## Arabidopsis thaliana AL6, PHD finger protein ALFIN-LIKE 6 [Q8S8M9]

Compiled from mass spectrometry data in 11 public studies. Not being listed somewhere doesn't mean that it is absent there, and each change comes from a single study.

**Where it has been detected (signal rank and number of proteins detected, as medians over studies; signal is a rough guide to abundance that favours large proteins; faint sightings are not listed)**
• seed | #1100 of 7800 (1 study)
• shoot | #2000 of 5300 (2 studies, 670 to 3400)
• seedling | #2700 of 5800 (3 studies, 2000 to 3200)
• root | #2900 of 5500 (2 studies, 1800 to 4000)
• whole plant | #4500 of 8500 (2 studies, 3600 to 5400)

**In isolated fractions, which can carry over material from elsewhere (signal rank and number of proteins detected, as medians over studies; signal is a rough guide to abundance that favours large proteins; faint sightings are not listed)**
• cell suspension culture, soluble fraction | #1600 of 6000 (1 study)

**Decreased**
• nitrogen starvation vs control with nitrogen, in Arabidopsis thaliana Col-0 plants: 1.7x (n=4)
• nitrogen starvation vs control with nitrogen, in atg5 knockout, in Arabidopsis thaliana plants: 2.2x (n=4)
• nitrogen starvation vs control with nitrogen, in atg7 knockout, in Arabidopsis thaliana plants: 2.2x (n=4)

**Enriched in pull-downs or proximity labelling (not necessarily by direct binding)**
• GBPL3-TurboID-3HA pull-down vs wild-type control pull-down, in streptavidin pull-downs from biotin-treated 7-day-old Arabidopsis thaliana seedlings: quantified only in GBPL3 bait (n=2)
• histone H2B-TurboID pull-down vs nuclear TurboID-YFP control, in biotin-labelled streptavidin pull-downs from transgenic Arabidopsis thaliana seedlings expressing nuclear TurboID-YFP: 5x (n=3)